## Pseudomonas putida Carboxy-S-adenosyl-L-methionine synthase (cmoA) [Q88MX7]

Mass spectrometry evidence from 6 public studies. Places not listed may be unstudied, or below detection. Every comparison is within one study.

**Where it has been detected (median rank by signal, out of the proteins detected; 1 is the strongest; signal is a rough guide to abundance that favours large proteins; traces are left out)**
  cultured cells; rank 1400 of 2200 (5 studies, 1300 to 1500)

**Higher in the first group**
  Pseudomonas putida KT2440 CRISPRi strains engineered for isoprenol production; CRISPRi PP_0368+PP_0751+PP_4189 vs control strain: 2-fold (n=3)

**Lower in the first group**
  Pseudomonas putida KT2440 wild-type strain cultures; acetate vs glucose as carbon source: 5.2-fold (n=3)
  Pseudomonas putida KT2440 engineered strain 2595; 24 h vs 8 h in deepwell plates: 5.2-fold (n=3)
  Pseudomonas putida KT2440 engineered strain 2595; 48 h vs 8 h in deepwell plates: 4.7-fold (n=3)